**Glycine max ALDH6B2 – Methylmalonate-semialdehyde dehydrogenase (CoA acylating)**

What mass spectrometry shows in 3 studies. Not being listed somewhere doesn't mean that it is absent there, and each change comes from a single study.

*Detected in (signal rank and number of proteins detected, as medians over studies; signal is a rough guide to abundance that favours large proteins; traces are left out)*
radicle [rank 690 of 3100 (1 study)]
root [rank 2700 of 5500 (1 study)]
alternative protein food [rank 2500 of 4300 (1 study)]